Proteins captured from live human Jurkat cells by the sulfonyl fluoride kinase probe XO44

XO44 is an alkyne-tagged pan-kinase probe: a kinase-binding scaffold carrying a sulfonyl fluoride that reacts covalently with the conserved catalytic lysine in the ATP pocket. Jurkat T-leukaemia cells were treated with XO44 or DMSO vehicle in serum-free medium. After lysis, probe-labelled proteins were joined to biotin-azide by click chemistry and pulled down on NeutrAvidin beads. Proteins higher than in the DMSO pull-down are candidate probe targets.

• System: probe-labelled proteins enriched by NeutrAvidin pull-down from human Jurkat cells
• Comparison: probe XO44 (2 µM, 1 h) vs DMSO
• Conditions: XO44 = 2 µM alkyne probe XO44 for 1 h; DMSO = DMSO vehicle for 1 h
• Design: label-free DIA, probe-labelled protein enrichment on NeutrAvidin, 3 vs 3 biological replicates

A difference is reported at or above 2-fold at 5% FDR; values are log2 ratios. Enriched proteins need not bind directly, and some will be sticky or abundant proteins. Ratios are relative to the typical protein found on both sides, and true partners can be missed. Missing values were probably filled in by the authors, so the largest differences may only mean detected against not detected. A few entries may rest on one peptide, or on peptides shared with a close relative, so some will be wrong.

Of 4737 proteins compared, 95 were enriched.

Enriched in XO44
• CDK11A, Cyclin-dependent kinase 11A [Q9UQ88]; +5.8, 3/3 agree
• NEK2, Serine/threonine-protein kinase Nek2 [P51955]; +5.0, 3/3 agree
• STK11, Serine/threonine-protein kinase STK11 [Q15831]; +4.9, 3/3 agree
• IRAK1, Interleukin-1 receptor-associated kinase 1 [P51617]; +4.4, 3/3 agree
• MAPK12, Mitogen-activated protein kinase 12 [P53778]; +4.2, 3/3 agree
• CAMKK2, Calcium/calmodulin-dependent protein kinase kinase 2 [Q96RR4]; +4.2, 3/3 agree
• TK2, Thymidine kinase 2, mitochondrial [O00142]; +4.2, 3/3 agree
• SLC25A32, Solute carrier family 25 member 32 [Q9H2D1]; +4.0, 3/3 agree
• CDK4, Cyclin-dependent kinase 4 [P11802]; +3.9, 3/3 agree
• MAP2K5, Dual specificity mitogen-activated protein kinase kinase 5 [Q13163]; +3.8, 3/3 agree
• TLK1, Serine/threonine-protein kinase tousled-like 1 [Q9UKI8]; +3.8, 3/3 agree
• ULK3, Serine/threonine-protein kinase ULK3 [Q6PHR2]; +3.7, 3/3 agree
• MAPK9, Mitogen-activated protein kinase 9 [P45984]; +3.7, 3/3 agree
• CDK5, Cyclin-dependent kinase 5 [Q00535]; +3.7, 3/3 agree
• CDK1, Cyclin-dependent kinase 1 [P06493]; +3.7, 3/3 agree
• ITK, Tyrosine-protein kinase ITK/TSK [Q08881]; +3.6, 3/3 agree
• MAST2, Microtubule-associated serine/threonine-protein kinase 2 [Q6P0Q8]; +3.6, 3/3 agree
• ABL2, Tyrosine-protein kinase ABL2 [P42684]; +3.6, 3/3 agree
• PITPNC1, Cytoplasmic phosphatidylinositol transfer protein 1 [Q9UKF7]; +3.5, 3/3 agree
• CDK6, Cyclin-dependent kinase 6 [Q00534]; +3.5, 3/3 agree
• ZGPAT, Zinc finger CCCH-type with G patch domain-containing protein [Q8N5A5]; +3.4, 3/3 agree
• FABP5, Fatty acid-binding protein 5 [Q01469]; +3.3, 3/3 agree
• CDK2, Cyclin-dependent kinase 2 [P24941]; +3.3, 3/3 agree
• CLK3, Dual specificity protein kinase CLK3 [P49761]; +3.3, 3/3 agree
• DSTYK, Dual serine/threonine and tyrosine protein kinase [Q6XUX3]; +3.3, 3/3 agree
• CLK2, Dual specificity protein kinase CLK2 [P49760]; +3.3, 3/3 agree
• CHEK2, Serine/threonine-protein kinase Chk2 [O96017]; +3.2, 3/3 agree
• IRAK4, Interleukin-1 receptor-associated kinase 4 [Q9NWZ3]; +3.2, 3/3 agree
• RABGGTB, Geranylgeranyl transferase type-2 subunit beta [P53611]; +3.1, 3/3 agree
• PPP1R21, Protein phosphatase 1 regulatory subunit 21 [Q6ZMI0]; +3.1, 3/3 agree
• NEK1, Serine/threonine-protein kinase Nek1 [Q96PY6]; +3.1, 3/3 agree
• MAP2K2, Dual specificity mitogen-activated protein kinase kinase 2 [P36507]; +3.1, 3/3 agree
• PTK2, Focal adhesion kinase 1 [Q05397]; +3.0, 3/3 agree
• EIF2B2, Translation initiation factor eIF2B subunit beta [P49770]; +3.0, 3/3 agree
• MAP3K2, Mitogen-activated protein kinase kinase kinase 2 [Q9Y2U5]; +2.9, 3/3 agree
• PARP16, Protein mono-ADP-ribosyltransferase PARP16 [Q8N5Y8]; +2.9, 3/3 agree
• KCNJ10, ATP-sensitive inward rectifier potassium channel 10 [P78508]; +2.8, 3/3 agree
• MAPK3, Mitogen-activated protein kinase 3 [P27361]; +2.8, 3/3 agree
• JAK1, Tyrosine-protein kinase JAK1 [P23458]; +2.8, 3/3 agree
• MRPL46, Large ribosomal subunit protein mL46 [Q9H2W6]; +2.7, 3/3 agree
• ENSEMBL:ENSBTAP00000024462; +2.7, 3/3 agree
• MAP3K4, Mitogen-activated protein kinase kinase kinase 4 [Q9Y6R4]; +2.7, 3/3 agree
• TBK1, Serine/threonine-protein kinase TBK1 [Q9UHD2]; +2.7, 3/3 agree
• AURKB, Aurora kinase B [Q96GD4]; +2.7, 3/3 agree
• ME2, NAD-dependent malic enzyme, mitochondrial [P23368]; +2.6, 3/3 agree
• CDK11B, Cyclin-dependent kinase 11B [P21127]; +2.6, 3/3 agree
• EIF2AK2, Interferon-induced, double-stranded RNA-activated protein kinase [P19525]; +2.6, 3/3 agree
• RBM3, RNA-binding protein 3 [P98179]; +2.6, 3/3 agree
• SEC23IP, SEC23-interacting protein [Q9Y6Y8]; +2.5, 3/3 agree
• STK38L, Serine/threonine-protein kinase 38-like [Q9Y2H1]; +2.5, 3/3 agree
• SLC16A7, Monocarboxylate transporter 2 [O60669]; +2.5, 3/3 agree
• PTGR2, Prostaglandin reductase 2 [Q8N8N7]; +2.5, 3/3 agree
• PRKAR2B, cAMP-dependent protein kinase type II-beta regulatory subunit [P31323]; +2.5, 3/3 agree
• MAP4K5, Mitogen-activated protein kinase kinase kinase kinase 5 [Q9Y4K4]; +2.4, 3/3 agree
• RPS6KA1, Ribosomal protein S6 kinase alpha-1 [Q15418]; +2.4, 3/3 agree
• SIK3, Serine/threonine-protein kinase SIK3 [Q9Y2K2]; +2.4, 3/3 agree
• STK10, Serine/threonine-protein kinase 10 [O94804]; +2.4, 3/3 agree
• MAPK1, Mitogen-activated protein kinase 1 [P28482]; +2.3, 3/3 agree
• NT5C3B, 7-methylguanosine phosphate-specific 5'-nucleotidase [Q969T7]; +2.3, 3/3 agree
• IKBKE, Inhibitor of nuclear factor kappa-B kinase subunit epsilon [Q14164]; +2.3, 3/3 agree
• LSM6, U6 snRNA-associated Sm-like protein LSm6 [P62312]; +2.3, 3/3 agree
• LCK, Tyrosine-protein kinase Lck [P06239]; +2.3, 3/3 agree
• SRC, Proto-oncogene tyrosine-protein kinase Src [P12931]; +2.3, 3/3 agree
• ABCC1, Multidrug resistance-associated protein 1 [P33527]; +2.2, 3/3 agree
• WFIKKN2, WAP, Kazal, immunoglobulin, Kunitz and NTR domain-containing protein 2 [Q8TEU8]; +2.2, 3/3 agree
• ABL1, Tyrosine-protein kinase ABL1 [P00519]; +2.2, 3/3 agree
• EIF2AK4, eIF-2-alpha kinase GCN2 [Q9P2K8]; +2.2, 3/3 agree
• STK26, Serine/threonine-protein kinase 26 [Q9P289]; +2.2, 3/3 agree
• MAPK8, Mitogen-activated protein kinase 8 [P45983]; +2.2, 3/3 agree
• CDK13, Cyclin-dependent kinase 13 [Q14004]; +2.1, 3/3 agree
• NEK9, Serine/threonine-protein kinase Nek9 [Q8TD19]; +2.1, 3/3 agree
• STK38, Serine/threonine-protein kinase 38 [Q15208]; +2.1, 3/3 agree
• STK39, STE20/SPS1-related proline-alanine-rich protein kinase [Q9UEW8]; +2.0, 3/3 agree
• FOXJ3, Forkhead box protein J3 [Q9UPW0]; +2.0, 3/3 agree
• STK4, Serine/threonine-protein kinase 4 [Q13043]; +1.9, 3/3 agree
• CSK, Tyrosine-protein kinase CSK [P41240]; +1.9, 3/3 agree
• PAK1, Serine/threonine-protein kinase PAK 1 [Q13153]; +1.9, 3/3 agree
• PIK3C3, Phosphatidylinositol 3-kinase catalytic subunit type 3 [Q8NEB9]; +1.8, 3/3 agree
• MAP2K1, Dual specificity mitogen-activated protein kinase kinase 1 [Q02750]; +1.8, 3/3 agree
• MAPK14, Mitogen-activated protein kinase 14 [Q16539]; +1.8, 3/3 agree
• PTK2B, Protein-tyrosine kinase 2-beta [Q14289]; +1.6, 3/3 agree
• PANK4, 4'-phosphopantetheine phosphatase [Q9NVE7]; +1.5, 3/3 agree
• AKT2, RAC-beta serine/threonine-protein kinase [P31751]; +1.5, 3/3 agree
• TSNAX, Translin-associated protein X [Q99598]; +1.5, 3/3 agree
• DYRK1A, Dual specificity tyrosine-phosphorylation-regulated kinase 1A [Q13627]; +1.4, 3/3 agree
• GSK3B, Glycogen synthase kinase-3 beta [P49841]; +1.4, 3/3 agree
• FUBP1, Far upstream element-binding protein 1 [Q96AE4]; +1.3, 3/3 agree
• SLK, STE20-like serine/threonine-protein kinase [Q9H2G2]; +1.3, 3/3 agree
• PRKAA1, 5'-AMP-activated protein kinase catalytic subunit alpha-1 [Q13131]; +1.3, 3/3 agree
• PSMA7, Proteasome subunit alpha type-7 [O14818]; +1.3, 3/3 agree
• MCCC2, Methylcrotonoyl-CoA carboxylase beta chain, mitochondrial [Q9HCC0]; +1.3, 3/3 agree
• OSBP, Oxysterol-binding protein 1 [P22059]; +1.2, 3/3 agree
• PSMB1, Proteasome subunit beta type-1 [P20618]; +1.2, 3/3 agree
• CDK9, Cyclin-dependent kinase 9 [P50750]; +1.1, 3/3 agree
• YTHDC1, YTH domain-containing protein 1 [Q96MU7]; +1.1, 3/3 agree

Protein kinases fill most of the list, led by CDK11A, NEK2 and STK11 and including many cyclin-dependent kinases (CDK1, 2, 4, 5 and 6) and the T-cell kinases ITK and LCK. This fits a probe built on a broad kinase scaffold. A few non-kinases such as SLC25A32, PITPNC1 and FABP5 are also captured, and enrichment alone does not show which proteins are labelled directly rather than pulled down with a partner.